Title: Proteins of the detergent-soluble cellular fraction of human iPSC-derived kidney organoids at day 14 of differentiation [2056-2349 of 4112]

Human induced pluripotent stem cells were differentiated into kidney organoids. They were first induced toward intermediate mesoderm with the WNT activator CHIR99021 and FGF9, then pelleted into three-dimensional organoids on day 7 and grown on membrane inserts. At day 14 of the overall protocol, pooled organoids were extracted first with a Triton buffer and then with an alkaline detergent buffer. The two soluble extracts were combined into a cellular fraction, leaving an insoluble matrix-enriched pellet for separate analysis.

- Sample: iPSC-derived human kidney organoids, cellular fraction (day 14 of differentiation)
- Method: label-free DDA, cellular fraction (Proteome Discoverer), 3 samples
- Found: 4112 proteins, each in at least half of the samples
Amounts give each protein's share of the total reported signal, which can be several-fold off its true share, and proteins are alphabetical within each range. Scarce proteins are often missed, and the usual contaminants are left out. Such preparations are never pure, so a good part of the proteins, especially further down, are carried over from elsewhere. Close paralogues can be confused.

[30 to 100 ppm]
gene name	description	usual location
ABCB7	Iron-sulfur clusters transporter ABCB7, mitochondrial	mitochondrion
ACAT2	Acetyl-CoA acetyltransferase, cytosolic	cytoplasm and cytosol
AP3M1	AP-3 complex subunit mu-1	Golgi and cytoplasmic vesicle membrane
ATAD1	Outer mitochondrial transmembrane helix translocase	mitochondrion and peroxisome
ATP5ME	ATP synthase F(0) complex subunit e, mitochondrial	mitochondrion
AUH	Methylglutaconyl-CoA hydratase, mitochondrial	mitochondrion
CD151	tetraspanin	
CHD1L	Chromodomain helicase DNA binding protein 1-like isoform A	
CHD7	Chromodomain helicase DNA binding protein 7, isoform CRA_a	
CHMP2A	charged multivesicular body protein 2a	
CMTR1	Cap-specific mRNA (nucleoside-2'-O-)-methyltransferase 1	nucleus
CNN2	Calponin	
COPE	Coatomer subunit epsilon	cytoplasm and Golgi
CRIP2	Cysteine-rich protein 2	
CSNK1A1	Casein kinase I isoform alpha	cytoplasm and cytoskeleton
CTSA	cDNA FLJ60397, highly similar to Lysosomal protective protein	
DCAF8	DDB1- and CUL4-associated factor 8	
DHRS1	Dehydrogenase/reductase SDR family member 1	endoplasmic reticulum
DOCK1	Dedicator of cytokinesis 1	
E9PSI1	Transmembrane 9 superfamily member	
EDC3	Enhancer of mRNA-decapping protein 3	cytoplasm and p-body
EIF2B3	Translation initiation factor eIF2B subunit gamma	cytoplasm and cytosol
EMC2		
EXOSC5	Exosome complex component RRP46	nucleus and nucleolus
FASTKD2	cDNA FLJ10654 fis, clone NT2RP2005901, highly similar to FAST kinase domains-containing protein 2	
FECH	ferrochelatase	
FYTTD1	UAP56-interacting factor	nucleus and nucleoplasm
GABARAPL2	Gamma-aminobutyric acid receptor-associated protein-like 2	cytoplasmic vesicle and autophagosome
GOLGA2	Golgin subfamily A member 2	Golgi and endoplasmic reticulum
GPC2	Glypican-2	cell membrane and secreted
GRWD1	Glutamate-rich WD repeat-containing protein 1	nucleus and nucleolus
GYS1	glycogen [starch] synthase	
HEATR1	HEAT repeat containing 1	
HIGD1A	HIG1 domain family member 1A, mitochondrial	mitochondrion
HPRT1	Hypoxanthine-guanine phosphoribosyltransferase	cytoplasm
HSPE1-MOB4	HSPE1-MOB4 readthrough	
ITGB5	Integrin beta	
JAM3	Junctional adhesion molecule C	cell membrane and cell junction
KIF4A	Chromosome-associated kinesin KIF4A	nucleus and cytoplasm
LNPEP	cDNA, FLJ94965, highly similar to Homo sapiens leucyl/cystinyl aminopeptidase (LNPEP), mRNA	
LSM14A	Protein LSM14 homolog A	cytoplasm and p-body
MAP1S	cDNA FLJ77630, highly similar to Homo sapiens BPY2 interacting protein 1, mRNA	
MAPRE2	Microtubule-associated protein RP/EB family member 2	cytoplasm and cytoskeleton
MBD3	Methyl-CpG-binding domain protein 3	nucleus and chromosome
MFN2	Mitofusin-2	mitochondrion
MOB1B	MOB kinase activator 1B	cytoplasm and nucleus
MPZL1	Myelin protein zero-like protein 1	membrane
MSI2	RNA-binding protein Musashi homolog 2	
MVD	Diphosphomevalonate decarboxylase	cytoplasm
NARS2	Asparaginyl-tRNA synthetase	mitochondrion
NCAPG	Condensin complex subunit 3	nucleus and cytoplasm
OSGEP	tRNA N6-adenosine threonylcarbamoyltransferase	cytoplasm and nucleus
PAXX	Protein PAXX	nucleus and chromosome
PFKP	ATP-dependent 6-phosphofructokinase, platelet type	cytoplasm
PLBD2	Putative phospholipase B-like 2	lysosome
POU2F1	POU domain, class 2, transcription factor 1	nucleus
PREB	Guanine nucleotide-exchange factor SEC12	endoplasmic reticulum and nucleus
PRKAG1	5'-AMP-activated protein kinase subunit gamma-1	
PRKCD	Protein kinase C delta type	cytoplasm and perinuclear region
PTBP3	Polypyrimidine tract-binding protein 3	
PXN	Paxillin	
RAVER1	Ribonucleoprotein PTB-binding 1	nucleus and cytoplasm
REEP5	receptor expression-enhancing protein	
RHOC	Rho-related GTP-binding protein RhoC	
SCAMP4	Secretory carrier-associated membrane protein 4	membrane
SCYL1	N-terminal kinase-like protein	cytoplasm and cytoskeleton
SERPINE2	cDNA FLJ51896, highly similar to Glia-derived nexin	
SHMT1	Serine hydroxymethyltransferase	
SLK	STE20-like serine/threonine-protein kinase	cytoplasm
SNX27	Sorting nexin-27	early endosome membrane and cytoplasm
SPG20	cDNA FLJ75882, highly similar to Homo sapiens spastic paraplegia 20, spartin (Troyer syndrome) (SPG20), mRNA	
SRBD1	S1 RNA-binding domain-containing protein 1	
STAM	Signal transducing adapter molecule 1	cytoplasm and early endosome membrane
STOM	cDNA FLJ61192, highly similar to Erythrocyte band 7 integral membrane protein	
STXBP3	Syntaxin-binding protein 3	cytoplasm and cytosol
TGFBI	Transforming growth factor-beta-induced protein ig-h3	secreted and extracellular space
THNSL1	Threonine synthase-like 1	
THOP1	Thimet oligopeptidase 1	
TJP2	tight junction protein 2 (zona occludens 2), isoform CRA_a	
TMEM165	Putative divalent cation/proton antiporter TMEM165	Golgi
TMEM245	Transmembrane protein 245	membrane
TMEM30A	Cell cycle control protein 50A	membrane and cell membrane
TNPO3	transportin-3	
TRIP13	Pachytene checkpoint protein 2 homolog	
TRRAP	Transformation/transcription domain-associated protein	
TUBGCP2	Gamma-tubulin complex component 2	cytoplasm and cytoskeleton
TWF1	Twinfilin-1	cytoplasm and cytoskeleton
USP47	Ubiquitin carboxyl-terminal hydrolase 47	cytoplasm
VAC14	Protein VAC14 homolog	endosome membrane and microsome membrane
VPS33B	Vacuolar protein sorting-associated protein 33B	late endosome membrane and lysosome
XPOT	cDNA FLJ75831, highly similar to Homo sapiens exportin, tRNA (nuclear export receptor for tRNAs) (XPOT), mRNA	
YARS2	Tyrosine--tRNA ligase, mitochondrial	mitochondrion
YES1	Tyrosine-protein kinase	
ZC3H15	cDNA FLJ61635, highly similar to Homo sapiens likely ortholog of mouse immediate early response, erythropoietin 4 (LEREPO4), mRNA	
ZNF185	Zinc finger protein 185	cytoplasm and cytoskeleton
ZNF512	Zinc finger protein 512	nucleus

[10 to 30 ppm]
symbol	description	usual location
A0A1U9X8A1	PBX2	
AARS2	Alanine--tRNA ligase, mitochondrial	mitochondrion
ABHD12	Lysophosphatidylserine lipase ABHD12	endoplasmic reticulum
ACADSB	Short/branched chain specific acyl-CoA dehydrogenase, mitochondrial	mitochondrion
ACBD3	Golgi resident protein GCP60	Golgi and mitochondrion
ACSS2	acetyl-coenzyme A synthetase	
ACTBL2	Beta-actin-like protein 2	cytoplasm and cytoskeleton
ADSS2	Adenylosuccinate synthetase isozyme 2	cytoplasm and mitochondrion
AGO1	cDNA, FLJ94852, highly similar to Homo sapiens eukaryotic translation initiation factor 2C, 1 (EIF2C1), mRNA	
AGPAT1	1-acyl-sn-glycerol-3-phosphate acyltransferase	
AKAP8L	A-kinase anchor protein 8-like	nucleus and pml body
ANAPC7	ANAPC7 protein	
ANKRD17	Ankyrin repeat domain-containing protein 17	
ARGLU1	Arginine and glutamate-rich protein 1	nucleus and chromosome
ARHGAP17	Rho GTPase-activating protein 17	membrane and cytoplasm
ARHGAP35	Rho GTPase-activating protein 35	cytoplasm and cytoskeleton
ARL2	cDNA FLJ58989, moderately similar to ADP-ribosylation factor-like protein 2	
ARPC3	Actin-related protein 2/3 complex subunit 3	cytoplasm and cytoskeleton
ATP6AP2	Renin receptor	
ATP6V0A1	V-type proton ATPase subunit A	
ATP6V1C1	V-type proton ATPase subunit C 1	cytoplasmic vesicle and secretory vesicle
ATP6V1D	vacuolar ATP synthase subunit D homolog	
BABAM2	BRISC and BRCA1-A complex member 2	
BCCIP	BRCA2 and CDKN1A-interacting protein	
BIN1	Myc box-dependent-interacting protein 1	nucleus and cytoplasm
BLVRB	Flavin reductase (NADPH)	cytoplasm
BRD2	Bromodomain-containing protein 2	
BYSL	Bystin	cytoplasm and nucleus
C11orf54	Ester hydrolase C11orf54	nucleus and cytoplasm
C19orf70	MICOS complex subunit MIC13	
C1orf27	chromosome 1 open reading frame 27, isoform CRA_b	
CARS	Cysteine--tRNA ligase, cytoplasmic	
CBL	E3 ubiquitin-protein ligase CBL	
CCDC6	Coiled-coil domain-containing protein 6	cytoplasm and cytoskeleton
CD200	OX-2 membrane glycoprotein	
CD47	Leukocyte surface antigen CD47	cell membrane
CERS2	Ceramide synthase 2	
CHERP	Calcium homeostasis endoplasmic reticulum protein	cytoplasm and perinuclear region
CHLSN	Protein cholesin	secreted
CHORDC1	Cysteine and histidine-rich domain (CHORD)-containing 1, isoform CRA_c	
CLCN7	chloride channel protein	
CLNS1A	Methylosome subunit pICln	cytoplasm and cytosol
CLPTM1	Putative lipid scramblase CLPTM1	membrane
COL1A1	Collagen alpha-1(I) chain	secreted and extracellular space
COMT	Catechol O-methyltransferase	cytoplasm and cell membrane
COPZ1	Coatomer subunit zeta-1	cytoplasm and Golgi
CORO7	Coronin-7	Golgi and cytoplasmic vesicle
CTHRC1	Collagen triple helix repeat-containing protein 1	secreted and extracellular space
DAD1	Dolichyl-diphosphooligosaccharide--protein glycosyltransferase subunit DAD1	
DDT	D-dopachrome decarboxylase	cytoplasm
DDX54	ATP-dependent RNA helicase DDX54	nucleus and nucleolus
DHX37	Probable ATP-dependent RNA helicase DHX37	nucleus and nucleolus
DICER1	Endoribonuclease Dicer	cytoplasm and perinuclear region
DNAJA3	DnaJ homolog subfamily A member 3, mitochondrial	mitochondrion and cytoplasm
DNAJC2	DnaJ homolog subfamily C member 2	nucleus and cytoplasm
DNPEP	aspartyl aminopeptidase, isoform CRA_b	
DVL2	Segment polarity protein dishevelled homolog DVL-2	cell membrane and cytoplasm
DYNC1LI2	Cytoplasmic dynein 1 light intermediate chain 2	cytoplasm and cytoskeleton
EIF2B5	Translation initiation factor eIF2B subunit epsilon	cytoplasm and cytosol
ENO3	Beta-enolase	cytoplasm
ERBB2	Receptor protein-tyrosine kinase	
ERH	Enhancer of rudimentary homolog	nucleus
EXOSC3	Exosome complex component RRP40	cytoplasm and nucleus
EXOSC7	Exosome complex component RRP42	nucleus and nucleolus
FKBP7	Peptidyl-prolyl cis-trans isomerase FKBP7	endoplasmic reticulum
FLII	Protein flightless-1 homolog	nucleus and cytoplasm
FOXK1	Forkhead box protein K1	nucleus and cytoplasm
FOXRED1		
FTO	alpha-ketoglutarate-dependent dioxygenase FTO	
GBF1	Golgi-specific brefeldin A-resistance guanine nucleotide exchange factor 1	Golgi and endoplasmic reticulum
GIGYF2	Trinucleotide repeat containing 15, isoform CRA_a	
GMPPB	Mannose-1-phosphate guanylyltransferase catalytic subunit beta	cytoplasm
GPC1	Glypican-1	cell membrane and endosome
HAGH	Hydroxyacylglutathione hydrolase, mitochondrial	mitochondrion and cytoplasm
HBS1L	cDNA FLJ59477, highly similar to HBS1-like protein	
HDAC6	histone deacetylase	
HDGFL3	Hepatoma-derived growth factor-related protein 3	nucleus
HINT3	Adenosine 5'-monophosphoramidase HINT3	cytoplasm and nucleus
HK2	Hexokinase-2	
HTRA1	Serine protease HTRA1	cell membrane and secreted
IDH3B	Isocitrate dehydrogenase [NAD] subunit beta, mitochondrial	mitochondrion
IGF1R	Tyrosine-protein kinase receptor	
INF2	Inverted formin-2	cytoplasm and perinuclear region
ISOC1	Isochorismatase domain-containing protein 1	
ITPA	Inosine triphosphate pyrophosphatase	cytoplasm
JAG1	Protein jagged-1	membrane and cell membrane
KIAA1715	Endoplasmic reticulum junction formation protein lunapark	
LARP7	La-related protein 7	nucleus and nucleoplasm
LINGO1	Leucine-rich repeat and immunoglobulin-like domain-containing nogo receptor-interacting protein 1	cell membrane
LUC7L3	Luc7-like protein 3	nucleus
MAD1L1	Mitotic spindle assembly checkpoint protein MAD1	nucleus and chromosome
MAP1LC3B	MAP1LC3B-a	
MBOAT7	Membrane-bound acylglycerophosphatidylinositol O-acyltransferase MBOAT7	endoplasmic reticulum
MCMBP	Mini-chromosome maintenance complex-binding protein	nucleus
MCU	Calcium uniporter protein, mitochondrial	mitochondrion
MEX3A	RNA-binding protein MEX3A	cytoplasm and nucleus
MFAP2	Microfibrillar-associated protein 2	secreted and extracellular space
MGME1	Mitochondrial genome maintenance exonuclease 1	mitochondrion
MKI67	Proliferation marker protein Ki-67	chromosome and nucleus
MRPL57	Large ribosomal subunit protein mL63	mitochondrion
MRPS6	Small ribosomal subunit protein bS6m	mitochondrion
MTOR	Serine/threonine-protein kinase mTOR	lysosome and endoplasmic reticulum
MTX1	Metaxin-1	membrane and mitochondrion
MYADM	myeloid-associated differentiation marker	
MYO1C	Unconventional myosin-Ic	cytoplasm and nucleus
NAGLU	Alpha-N-acetylglucosaminidase	lysosome
NDUFB7	NADH dehydrogenase [ubiquinone] 1 beta subcomplex subunit 7	mitochondrion
NDUFC2	NADH dehydrogenase [ubiquinone] 1 subunit C2	mitochondrion
NELFE	Negative elongation factor E	nucleus and chromosome
NIBAN2	Protein Niban 2	cytoplasm and cytosol
NIPSNAP3A	Protein NipSnap homolog 3A	cytoplasm and cytosol
NIT2	Omega-amidase NIT2	cytoplasm
NOTCH2	Neurogenic locus notch homolog protein 2	cell membrane and nucleus
NRAS	GTPase NRas	cell membrane and Golgi
NSD2	Histone-lysine N-methyltransferase NSD2	nucleus and chromosome
NUDT9	cDNA FLJ14389 fis, clone HEMBA1002876	
NXN	Nucleoredoxin	cytoplasm and cytosol
ORC3	Origin recognition complex subunit 3	nucleus and chromosome
OSBPL9	Oxysterol-binding protein	
OXSR1	Serine/threonine-protein kinase OSR1	cytoplasm
PBDC1	Protein PBDC1	
PCDHGC3	Protocadherin gamma-C3	cell membrane
PCID2	cDNA FLJ78373, highly similar to Homo sapiens PCI domain containing 2, mRNA	
PCYT2	ethanolamine-phosphate cytidylyltransferase	
PDCD10	Programmed cell death protein 10	cytoplasm and Golgi
PICALM	cDNA FLJ75056, highly similar to Homo sapiens phosphatidylinositol binding clathrin assembly protein (PICALM), mRNA	
PIH1D1	PIH1 domain-containing protein 1	
PIP4K2B	Phosphatidylinositol 5-phosphate 4-kinase type-2 beta	endoplasmic reticulum and cell membrane
PLSCR1	Phospholipid scramblase	
PMVK	Phosphomevalonate kinase	cytoplasm and cytosol
POGLUT2	Protein O-glucosyltransferase 2	endoplasmic reticulum
POLD2	DNA polymerase delta subunit 2	nucleus
PPIE	peptidyl-prolyl cis-trans isomerase	
PPP1CC	Serine/threonine-protein phosphatase PP1-gamma catalytic subunit	cytoplasm and nucleus
PPP2R5E	PPP2R5E protein	
PPP4R3A	Serine/threonine-protein phosphatase 4 regulatory subunit 3A	cytoplasm and cytoskeleton
PRORP	Mitochondrial ribonuclease P catalytic subunit	mitochondrion
PSMD9	26S proteasome non-ATPase regulatory subunit 9	
PUM3	Pumilio homolog 3	nucleus and nucleolus
PUS7	cDNA FLJ46788 fis, clone TRACH3028855, highly similar to Pseudouridylate synthase 7 homolog	
QRICH1	CDNA FLJ20259 fis, clone COLF7443	
RAB2B	Ras-related protein Rab-2B	cell membrane and endoplasmic reticulum
RAB35	Ras-related protein Rab-35	
RAB3D	Ras-related protein Rab-3D	cell membrane
RBM12B	RNA-binding protein 12B	
RNF20	E3 ubiquitin-protein ligase BRE1A	nucleus
RP2	Protein XRP2	cell membrane and cell projection
RPLP2	Large ribosomal subunit protein P2	
RPRD1A	Regulation of nuclear pre-mRNA domain-containing protein 1A	nucleus
RUFY1	RUN and FYVE domain-containing protein 1	early endosome membrane
S4R347	Formin-binding protein 1-like	
SALL1	Sal-like protein 1	nucleus
SCAMP2	Secretory carrier-associated membrane protein 2	Golgi and recycling endosome membrane
SDR39U1	Epimerase family protein SDR39U1	
SEC23B	cDNA FLJ55697, highly similar to Protein transport protein Sec23B	
SFRP1	cDNA FLJ77519, highly similar to Homo sapiens secreted frizzled related protein mRNA	
SH3BGRL	Adapter SH3BGRL	cytoplasm and cytosol
SLC12A7	Solute carrier family 12 member 7	cell membrane
SLC25A15	cDNA, FLJ94171, highly similar to Homo sapiens solute carrier family 25 (mitochondrial carrier	
SLC37A4	Glucose-6-phosphate exchanger SLC37A4	
SLC39A10	Zinc transporter ZIP10	
SMARCA1	SWI/SNF-related matrix-associated actin-dependent regulator of chromatin subfamily A member 1	nucleus and chromosome
SMARCAD1	SWI/SNF-related matrix-associated actin-dependent regulator of chromatin subfamily A containing DEAD/H box 1	nucleus and chromosome
SPARC	SPARC	secreted and extracellular space
SPTBN2	Spectrin beta chain, non-erythrocytic 2	cytoplasm and cytoskeleton
STAG2	Uncharacterized protein DKFZp686C21148	
STX18	Syntaxin-18	endoplasmic reticulum and Golgi
STXBP2	cDNA FLJ53447, highly similar to Syntaxin-binding protein 2	
SUN1	SUN domain-containing protein 1	
SUPV3L1	cDNA FLJ50848, highly similar to Homo sapiens suppressor of var1, 3-like 1 (S. cerevisiae) (SUPV3L1), mRNA	
THOC5	THO complex subunit 5	nucleus and cytoplasm
TKFC	Triokinase/FMN cyclase	
TMED2	cDNA FLJ52153, highly similar to Transmembrane emp24 domain-containing protein 2	
TMEM167A	Protein kish-A	Golgi
TMEM70	Transmembrane protein 70, mitochondrial	mitochondrion
TOMM20	Mitochondrial import receptor subunit TOM20 homolog	mitochondrion
TRIOBP	TRIO and F-actin-binding protein	nucleus and cytoplasm
TUBB4A	Tubulin beta-4A chain	cytoplasm and cytoskeleton
TUSC3	Tumor suppressor candidate 3	
UBA5	Ubiquitin-like modifier-activating enzyme 5	
UBFD1	Ubiquitin domain-containing protein UBFD1	
UFD1	Ubiquitin recognition factor in ER-associated degradation protein 1	nucleus and cytoplasm
UFSP2	Ufm1-specific protease 2	
UHRF2	E3 ubiquitin-protein ligase UHRF2	nucleus and chromosome
UNC119B	Protein unc-119 homolog B	cell projection and cilium
UNC45A	Protein unc-45 homolog A	
USP24	Ubiquitin carboxyl-terminal hydrolase 24	
UTP20	Small subunit processome component 20 homolog	nucleus and nucleolus
VPS25	Vacuolar protein-sorting-associated protein 25	cytoplasm and endosome membrane
WDR12	Ribosome biogenesis protein WDR12	nucleus and nucleolus
WDR3	WD repeat-containing protein 3	nucleus and nucleolus
WDR70	WD repeat-containing protein 70	
XAB2	Crn-related protein kim1	
YTHDC1	YTH domain-containing protein 1	
ZC3H18	cDNA FLJ61387, highly similar to Homo sapiens conserved nuclear protein NHN1 (NHN1), mRNA	
ZC3H7B	Zinc finger CCCH-type containing 7B, isoform CRA_b	
ZNF384	zinc finger protein 384, isoform CRA_a	
ZNF629	Zinc finger protein 629	nucleus